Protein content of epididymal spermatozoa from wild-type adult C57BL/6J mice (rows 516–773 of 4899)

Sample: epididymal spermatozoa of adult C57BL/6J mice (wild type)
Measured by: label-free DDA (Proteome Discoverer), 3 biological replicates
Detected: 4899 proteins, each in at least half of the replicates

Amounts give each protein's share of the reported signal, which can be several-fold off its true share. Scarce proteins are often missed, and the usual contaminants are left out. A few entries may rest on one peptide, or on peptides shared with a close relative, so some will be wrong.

gene	protein_name	share (ppm)
Anxa1	Annexin A1	240
Nt5c1b	Cytosolic 5'-nucleotidase 1B	240
Cpq	Carboxypeptidase Q	240
Suox	Sulfite oxidase, mitochondrial	230
Rps4x	Small ribosomal subunit protein eS4	230
Qsox1	Sulfhydryl oxidase 1	230
Decr1	2,4-dienoyl-CoA reductase [(3E)-enoyl-CoA-producing], mitochondrial	230
Dnai2	Dynein axonemal intermediate chain 2	230
Cmpk1	UMP-CMP kinase	230
Gnpda2	Glucosamine-6-phosphate deaminase 2	230
Rrbp1	Ribosome binding protein 1	230
Dnaja4	DnaJ homolog subfamily A member 4	230
Esd	S-formylglutathione hydrolase	230
Trap1	Heat shock protein 75 kDa, mitochondrial	230
Tmed10	Transmembrane emp24 domain-containing protein 10	230
Cmtm2a	CKLF-like MARVEL transmembrane domain containing 2A	230
Phgdh	D-3-phosphoglycerate dehydrogenase	230
Spa17	Sperm surface protein Sp17	230
Dbil5	Diazepam-binding inhibitor-like 5	230
Acly	ATP-citrate synthase	230
Rpl6	Large ribosomal subunit protein eL6	230
Nucb2	Nucleobindin-2	230
Scp2	Sterol carrier protein 2	220
Uchl5	Ubiquitin carboxyl-terminal hydrolase isozyme L5	220
Cmtm2b	CKLF-like MARVEL transmembrane domain containing 2B	220
Tecr	Very-long-chain enoyl-CoA reductase	220
Ide	Insulin degrading enzyme	220
Nit1	Deaminated glutathione amidase	220
Serpinh1	Serpin H1	220
Plbd2	Putative phospholipase B-like 2	220
Klhl10	Kelch-like protein 10	220
Cimip2a	Ciliary microtubule inner protein 2A	220
Farsb	Phenylalanine--tRNA ligase beta subunit	220
Tekt4	Tektin-4	220
Atp6v1b2	V-type proton ATPase subunit B, brain isoform	220
Ywhaq	14-3-3 protein theta	220
Tex29	Testis-expressed protein 29	220
Ndufs5	NADH dehydrogenase [ubiquinone] iron-sulfur protein 5	220
Dnajc13	DnaJ heat shock protein family (Hsp40) member C13	220
Pla2g7	Platelet-activating factor acetylhydrolase	210
Hdhd5	Haloacid dehalogenase-like hydrolase domain-containing 5	210
Nup210l	Nucleoporin 210-like	210
Atp5mg	ATP synthase F(0) complex subunit g, mitochondrial	210
Pfkm	ATP-dependent 6-phosphofructokinase, muscle type	210
Catsperb	Cation channel sperm-associated auxiliary subunit beta	210
Spink8	Serine protease inhibitor Kazal-type 8	210
Pitrm1	Presequence protease, mitochondrial	210
Rab2b	Ras-related protein Rab-2B	210
Mroh1	Maestro heat-like repeat-containing protein family member 1	210
Cfap52	Cilia- and flagella-associated protein 52	210
Bdh1	D-beta-hydroxybutyrate dehydrogenase, mitochondrial	210
Usp5	Ubiquitin carboxyl-terminal hydrolase 5	210
Cd109	CD109 antigen	210
Xpnpep1	X-prolyl aminopeptidase (aminopeptidase P) 1, soluble	210
Mylk	Myosin light chain kinase, smooth muscle	210
Shmt2	Serine hydroxymethyltransferase, mitochondrial	210
Dstn	Destrin	210
Ckb	Creatine kinase B-type	210
Ppp1r11	E3 ubiquitin-protein ligase PPP1R11	210
Slc4a1	Band 3 anion transport protein	210
Dnai1	Dynein axonemal intermediate chain 1	210
Dars1	Aspartate--tRNA ligase, cytoplasmic	200
Fkbp4	Peptidyl-prolyl cis-trans isomerase FKBP4	200
Prmt5	Protein arginine N-methyltransferase 5	200
Tmem190	Transmembrane protein 190	200
Rpn2	Dolichyl-diphosphooligosaccharide--protein glycosyltransferase subunit 2	200
Ppp3cc	Serine/threonine-protein phosphatase 2B catalytic subunit gamma isoform	200
Rack1	Small ribosomal subunit protein RACK1	200
Mthfd1l	Monofunctional C1-tetrahydrofolate synthase, mitochondrial	200
Pate13	Prostate and testis expressed protein 13	200
Pcyox1	Prenylcysteine oxidase 1	200
Cbs	Cystathionine beta-synthase	200
Acadvl	Very long-chain specific acyl-CoA dehydrogenase, mitochondrial	200
Syne2	Nesprin-2	200
Adam24	Disintegrin and metalloproteinase domain-containing protein 24	200
Gsr	Glutathione reductase, mitochondrial	200
Ephx2	Bifunctional epoxide hydrolase 2	200
C2cd6	Cation channel sperm-associated targeting subunit tau	200
Slc22a21	Solute carrier family 22 member 21	200
Crygc	Gamma-crystallin C	200
Cndp2	Cytosolic non-specific dipeptidase	200
Got1	Aspartate aminotransferase, cytoplasmic	190
Aldoart1	Fructose-bisphosphate aldolase	190
Adam1b	Disintegrin and metalloproteinase domain-containing protein 1b	190
Clic1	Chloride intracellular channel protein 1	190
Hadh	Hydroxyacyl-coenzyme A dehydrogenase, mitochondrial	190
Dmac2l	ATP synthase subunit s, mitochondrial	190
Vapa	Vesicle-associated membrane protein-associated protein A	190
Pgm1	Phosphoglucomutase-1	190
Csnk2a1	Casein kinase II subunit alpha	190
Macrod1	ADP-ribose glycohydrolase MACROD1	190
Gsn	Gelsolin	190
Tex101	Testis-expressed protein 101	190
Atp2a2	Sarcoplasmic/endoplasmic reticulum calcium ATPase 2	190
Eif3a	Eukaryotic translation initiation factor 3 subunit A	190
Sypl1	Synaptophysin-like protein 1	190
Me2	NAD-dependent malic enzyme, mitochondrial	190
Shmt1	Serine hydroxymethyltransferase, cytosolic	190
Basp1	Brain acid soluble protein 1	180
Ptpn6	Tyrosine-protein phosphatase non-receptor type 6	180
Sdr39u1	Epimerase family protein SDR39U1	180
Pla2g6	85/88 kDa calcium-independent phospholipase A2	180
Echs1	Enoyl-CoA hydratase, mitochondrial	180
Ppp4r1	Protein phosphatase 4, regulatory subunit 1	180
Csnk2b	Casein kinase II subunit beta	180
Tln1	Talin-1	180
Acad10	Acyl-CoA dehydrogenase family member 10	180
Ndufa11	NADH dehydrogenase [ubiquinone] 1 alpha subcomplex subunit 11	180
Stx12	Syntaxin-12	180
Ndufs6	NADH dehydrogenase [ubiquinone] iron-sulfur protein 6, mitochondrial	180
Vdac3	Non-selective voltage-gated ion channel VDAC3	180
Glod4	Glyoxalase domain-containing protein 4	180
Kgd4	Alpha-ketoglutarate dehydrogenase component 4	180
Dnah1	Dynein axonemal heavy chain 1	180
Rps19	Small ribosomal subunit protein eS19	180
Rpl7a	Large ribosomal subunit protein eL8	180
Lipe	Hormone-sensitive lipase	180
Rps25	40S ribosomal protein S25	180
Thop1	Thimet oligopeptidase	180
Saxo1	Stabilizer of axonemal microtubules 1	180
Psmd14	26S proteasome non-ATPase regulatory subunit 14	170
Tubb2b	Tubulin beta-2B chain	170
Ndufa7	NADH dehydrogenase [ubiquinone] 1 alpha subcomplex subunit 7	170
Ndufb5	NADH dehydrogenase [ubiquinone] 1 beta subcomplex subunit 5, mitochondrial	170
Erlin2	Erlin-2	170
Actn4	Alpha-actinin-4	170
Eif4a1	Eukaryotic initiation factor 4A-I	170
Vdac1	Non-selective voltage-gated ion channel VDAC1	170
Gsta3	Glutathione S-transferase A3	170
Cd63	CD63 antigen	170
Clta	Clathrin light chain	170
Pmpca	Mitochondrial-processing peptidase subunit alpha	170
Rpl4	Large ribosomal subunit protein uL4	170
Atp5mj	ATP synthase membrane subunit j	170
Ssbp1	Single-stranded DNA-binding protein	170
Rpl10a	Ribosomal protein	170
Rps3a	Small ribosomal subunit protein eS1	170
Psmd8	26S proteasome non-ATPase regulatory subunit 8	170
Hscb	HscB iron-sulfur cluster co-chaperone	170
Cutc	Copper homeostasis protein cutC homolog	170
Fkbp2	Peptidyl-prolyl cis-trans isomerase FKBP2	170
Cnpy2	Protein canopy homolog 2	170
Vcl	Vinculin	170
Rsph1	Radial spoke head 1 homolog	170
Satl1	Spermidine/spermine N(1)-acetyltransferase-like protein 1	170
Lrba	LPS-responsive beige-like anchor	170
Bpnt1	3'(2'),5'-bisphosphate nucleotidase 1	160
Ddb1	DNA damage-binding protein 1	160
Dkkl1	Dickkopf-like protein 1	160
C4bpa	C4b-binding protein	160
Tuba1a	Tubulin alpha-1A chain	160
Ddost	Dolichyl-diphosphooligosaccharide--protein glycosyltransferase 48 kDa subunit	160
C1qbp	Complement component 1 Q subcomponent-binding protein, mitochondrial	160
Acadl	Long-chain specific acyl-CoA dehydrogenase, mitochondrial	160
Dync1li2	Cytoplasmic dynein 1 light intermediate chain 2	160
Sptb	Spectrin beta chain	160
Igbp1b	Immunoglobulin-binding protein 1b	160
Gnpda1	Glucosamine-6-phosphate deaminase 1	160
Camk4	Calcium/calmodulin-dependent protein kinase IV	160
Adam3	A disintegrin and metallopeptidase domain 3	160
Aars1	Alanine--tRNA ligase, cytoplasmic	160
Pls3	Plastin-3	160
Gstt3	Glutathione S-transferase theta-3	160
Bckdk	Branched-chain alpha-ketoacid dehydrogenase kinase	160
Abcg2	Broad substrate specificity ATP-binding cassette transporter ABCG2	160
Spink2	Serine protease inhibitor Kazal-type 2	160
Hagh	Hydroxyacylglutathione hydrolase, mitochondrial	160
Myh10	Myosin, heavy polypeptide 10, non-muscle	160
Spta1	Spectrin alpha chain, erythrocytic 1	160
Apool	MICOS complex subunit Mic27	160
Htatip2	Protein HTATIP2	160
Dtymk	Thymidylate kinase	160
Wfdc6b	WAP four-disulfide core domain protein 6B	160
Arf3	ADP-ribosylation factor 3	160
Pdpr	Pyruvate dehydrogenase phosphatase regulatory subunit, mitochondrial	150
Inpp1	Inositol polyphosphate 1-phosphatase	150
Capg	Capping actin protein, gelsolin like	150
Nipsnap2	Glioblastoma amplified sequence	150
Etfdh	Electron transfer flavoprotein-ubiquinone oxidoreductase, mitochondrial	150
Plin3	Perilipin-3	150
Angel2	Protein angel homolog 2	150
Apoa1	Apolipoprotein A-I	150
Prep	Prolyl endopeptidase	150
Ubr4	E3 ubiquitin-protein ligase UBR4	150
Ccdc63	Coiled-coil domain-containing protein 63	150
Aldh16a1	Aldehyde dehydrogenase family 16 member A1	150
Tagln2	Transgelin-2	150
Apeh	Acylamino-acid-releasing enzyme	150
Acyp1	Acylphosphatase	150
Nme1	Nucleoside diphosphate kinase A	150
Nt5c3b	7-methylguanosine phosphate-specific 5'-nucleotidase	150
Gml2	Glycosylphosphatidylinositol anchored molecule like 2	150
Myo1b	Unconventional myosin-Ib	150
Cpvl	Probable serine carboxypeptidase CPVL	150
Cd46	Membrane cofactor protein	150
Cwh43	PGAP2-interacting protein	150
Flnb	Filamin-B	150
Abhd11	sn-1-specific diacylglycerol lipase ABHD11	150
Sec23b	Protein transport protein Sec23B	150
Asrgl1	Isoaspartyl peptidase/L-asparaginase	150
Stk33	Serine/threonine-protein kinase 33	150
Por	NADPH--cytochrome P450 reductase	150
Nampt	Nicotinamide phosphoribosyltransferase	150
Mtco1	Cytochrome c oxidase subunit 1	150
Ak7	Adenylate kinase 7	150
Lypd11	Ly6/PLAUR domain containing 11	150
Serpina3k	Serine (or cysteine) peptidase inhibitor, clade A, member 3K	140
Ndufb10	NADH dehydrogenase [ubiquinone] 1 beta subcomplex subunit 10	140
Atp6v1e2	V-type proton ATPase subunit E 2	140
Prps1l1	ribose-phosphate diphosphokinase	140
Bspry	B box and SPRY domain-containing protein	140
Acsbg3	long-chain-fatty-acid--CoA ligase	140
Akr1c13	Aldo-keto reductase family 1 member C13	140
Adam32	Disintegrin and metalloproteinase domain-containing protein 32	140
Pate6	Prostate and testis expressed 6	140
Scamp1	Secretory carrier-associated membrane protein 1	140
Ndufs8	NADH dehydrogenase [ubiquinone] iron-sulfur protein 8, mitochondrial	140
Oxct2a	Succinyl-CoA:3-ketoacid coenzyme A transferase 2A, mitochondrial	140
Tom1	Target of myb1 trafficking protein	140
Gpx5	Epididymal secretory glutathione peroxidase	140
Sec14l2	SEC14-like protein 2	140
Hmox2	Heme oxygenase 2	140
Ephx1	Epoxide hydrolase 1	140
Nipsnap3b	Protein NipSnap homolog 3B	140
Sugt1	Protein SGT1 homolog	140
Nsf	Vesicle-fusing ATPase	140
Pfn1	Profilin-1	140
Pdlim1	PDZ and LIM domain protein 1	140
Eif5a	Eukaryotic translation initiation factor 5A	140
Glb1l	Beta-galactosidase-1-like protein	140
Tmem30a	Cell cycle control protein 50A	140
Cpt1b	Carnitine O-palmitoyltransferase 1, muscle isoform	140
Actr3	Actin-related protein 3	140
Nup54	Nuclear pore complex protein Nup54	140
Clca3a2	Chloride channel accessory 3A2	140
Defb28	Beta-defensin	140
Iars1	Isoleucine--tRNA ligase, cytoplasmic	140
Clxn	Calaxin	140
Lmnb1	Lamin-B1	140
Slc25a21	Mitochondrial 2-oxodicarboxylate carrier	140
Sec22b	Vesicle-trafficking protein SEC22b	140
Ppp1r14bl	Protein phosphatase 1 regulatory subunit 14	140
Wfdc15a	WAP four-disulfide core domain protein 15A	140
Cfap58	Cilia- and flagella-associated protein 58	130
Stxbp2	Syntaxin-binding protein 2	130
Stip1	Stress-induced-phosphoprotein 1	130
Rpl7	Large ribosomal subunit protein uL30	130
Phpt1	14 kDa phosphohistidine phosphatase	130
Ccdc183	Coiled-coil domain-containing protein 183	130
Rpl3	Large ribosomal subunit protein uL3	130
Bag1	BAG family molecular chaperone regulator 1	130
Rps20	Small ribosomal subunit protein uS10	130
Rps2	Small ribosomal subunit protein uS5	130
Rbm14	RNA-binding protein 14	130
Abhd12	Lysophosphatidylserine lipase ABHD12	130
Ppp1r2	Protein phosphatase inhibitor 2	130
Ass1	Argininosuccinate synthase	130
Nif3l1	NIF3-like protein 1	130